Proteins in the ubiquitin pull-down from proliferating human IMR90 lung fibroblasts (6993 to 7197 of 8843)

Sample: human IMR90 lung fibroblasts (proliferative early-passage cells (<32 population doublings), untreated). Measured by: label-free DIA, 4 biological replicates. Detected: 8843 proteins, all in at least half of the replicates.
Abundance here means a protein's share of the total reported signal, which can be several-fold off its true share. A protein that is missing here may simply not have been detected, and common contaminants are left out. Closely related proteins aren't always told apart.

CRY2: 2.5 ppm; CEP44: 2.5 ppm; FIG4: 2.5 ppm; CYP2S1: 2.5 ppm; PSMC3IP: 2.4 ppm; GZF1: 2.4 ppm; AKR1B10: 2.4 ppm; ZNF462: 2.4 ppm; DGCR2: 2.4 ppm; CCDC8: 2.4 ppm; SLC38A9: 2.4 ppm; UNC13B: 2.4 ppm; CERS1: 2.4 ppm; DTX2: 2.4 ppm; TMEM126B: 2.4 ppm; AKAP1: 2.4 ppm; SOWAHC: 2.4 ppm; DHX35: 2.4 ppm; DNAL1: 2.4 ppm; HRH1: 2.4 ppm; PPCDC: 2.4 ppm; WDR24: 2.4 ppm; DLG3: 2.4 ppm; TRPV4: 2.4 ppm; FICD: 2.4 ppm; NIN: 2.4 ppm; C6orf136: 2.4 ppm.
CHEK2: 2.4 ppm; GLMP: 2.4 ppm; ROMO1: 2.4 ppm; OSGEPL1: 2.4 ppm; UBIAD1: 2.4 ppm; LY96: 2.4 ppm; BACE1: 2.4 ppm; CYFIP2: 2.4 ppm; QSER1: 2.4 ppm; DCAF5: 2.4 ppm; PCBD2: 2.4 ppm; ZCCHC9: 2.4 ppm; SYT1: 2.4 ppm; HERPUD2: 2.4 ppm; SDC2: 2.4 ppm; DMAC1: 2.4 ppm; LDB2: 2.3 ppm; SH3BP2: 2.3 ppm; RNF187: 2.3 ppm; RTTN: 2.3 ppm; TCTN3: 2.3 ppm; ABL1: 2.3 ppm; DYSF: 2.3 ppm, seen in 2 of 4; TAF9B: 2.3 ppm; PCDH18: 2.3 ppm; STXBP6: 2.3 ppm; RFXANK: 2.3 ppm.
NFE2L1: 2.3 ppm, seen in 3 of 4; MANEA: 2.3 ppm; RNF138: 2.3 ppm; ISG20L2: 2.3 ppm; CTAG2: 2.2 ppm; SERGEF: 2.2 ppm; PAIP2: 2.2 ppm; PLEKHM1: 2.2 ppm; SDCCAG8: 2.2 ppm; ARVCF: 2.2 ppm; TMEM132A: 2.2 ppm; SNN: 2.2 ppm; WWC3: 2.2 ppm; UBN1: 2.2 ppm; IP6K2: 2.2 ppm; BRPF1: 2.2 ppm; PATZ1: 2.2 ppm; PEX10: 2.2 ppm; ADGRA2: 2.2 ppm; NKTR: 2.2 ppm; FRMD5: 2.2 ppm; ANTKMT: 2.2 ppm; SCD5: 2.2 ppm; CRTC2: 2.2 ppm; TMEM119: 2.2 ppm; CCDC117: 2.2 ppm; SP110: 2.2 ppm.
CYRIA: 2.2 ppm; PTPN21: 2.2 ppm; PLEKHJ1: 2.2 ppm; CLSPN: 2.2 ppm; TMEM248: 2.2 ppm; SLC38A10: 2.2 ppm; PHKA1: 2.2 ppm; ARMCX4: 2.2 ppm; MICU3: 2.2 ppm; CPEB4: 2.2 ppm; GTPBP3: 2.1 ppm; TMEM35B: 2.1 ppm; HIC1: 2.1 ppm; MCUB: 2.1 ppm; SNX16: 2.1 ppm; PACC1: 2.1 ppm; HDAC8: 2.1 ppm; PAMR1: 2.1 ppm; MSL3: 2.1 ppm; PARP12: 2.1 ppm; DRAM1: 2.1 ppm; CDC37L1: 2.1 ppm; FGD4: 2.1 ppm; TRIM38: 2.1 ppm; SKA2: 2.1 ppm; IFT140: 2.1 ppm; YOD1: 2.1 ppm.
TCEAL1: 2.1 ppm; EPHX4: 2.1 ppm; MEGF8: 2.1 ppm; BNC2: 2.1 ppm; PRKRIP1: 2.1 ppm; ZSCAN20: 2.1 ppm, seen in 3 of 4; DSG2: 2.1 ppm; PLCL2: 2.1 ppm; CDCA5: 2.1 ppm; SOCS2: 2.1 ppm; MUS81: 2.1 ppm; TOPBP1: 2.1 ppm; CDO1: 2.1 ppm; SLC29A3: 2.1 ppm; APEX2: 2.1 ppm, seen in 3 of 4; NR2C1: 2.1 ppm; IRF2: 2.1 ppm; HUS1: 2.1 ppm; ZCCHC4: 2.1 ppm; GRPEL2: 2.1 ppm; PDLIM3: 2.1 ppm; ABHD2: 2.1 ppm; MAPDA: 2.1 ppm; ZNF22: 2.1 ppm; NEK4: 2 ppm; CFAP36: 2 ppm; PHAF1: 2 ppm.
ARF3: 2 ppm; CENPI: 2 ppm; ENTPD5: 2 ppm; SLC25A26: 2 ppm; SGMS2: 2 ppm; PMS2: 2 ppm; TRIM46: 2 ppm; DCUN1D4: 2 ppm; AZI2: 2 ppm; RAD54L2: 2 ppm; PCMTD1: 2 ppm; KAT5: 2 ppm; HMGXB4: 2 ppm; IKBKE: 2 ppm; TBC1D14: 2 ppm; TRUB2: 2 ppm; ARB2A: 2 ppm; C2orf69: 2 ppm; KMT2B: 2 ppm; HFE: 2 ppm; ABCC5: 2 ppm; OSR1: 2 ppm; KLHDC8B: 2 ppm; RCAN1: 2 ppm; TMEM68: 2 ppm; KMT2C: 2 ppm; NR2F1: 2 ppm.
MED6: 2 ppm; DENND1A: 2 ppm; GSKIP: 2 ppm, seen in 2 of 4; RECQL5: 2 ppm; ABI3: 2 ppm; MARK4: 1.9 ppm; IFT57: 1.9 ppm; DHX32: 1.9 ppm; PIMREG: 1.9 ppm; TMEM101: 1.9 ppm; ITFG2: 1.9 ppm; BICRA: 1.9 ppm; F2RL2: 1.9 ppm; DUSP11: 1.9 ppm; DHTKD1: 1.9 ppm; BAG4: 1.9 ppm; TP53: 1.9 ppm; RBKS: 1.9 ppm; UBXN8: 1.9 ppm; PLEKHA3: 1.9 ppm; SPRED1: 1.9 ppm; FZR1: 1.9 ppm; ORC1: 1.9 ppm; KPTN: 1.9 ppm; PSG4: 1.9 ppm; USB1: 1.9 ppm; TTC7A: 1.9 ppm.
ARHGDIB: 1.9 ppm; TRIT1: 1.9 ppm; FAM98C: 1.9 ppm; SURF2: 1.9 ppm; DMXL1: 1.9 ppm; USP1: 1.9 ppm; ADCY6: 1.9 ppm; SLC25A29: 1.9 ppm; EURL: 1.9 ppm; EEPD1: 1.9 ppm; TTC8: 1.9 ppm; RIC8B: 1.9 ppm; ZNF444: 1.9 ppm; SULT1A1: 1.9 ppm; ARHGEF6: 1.9 ppm; NDEL1: 1.9 ppm.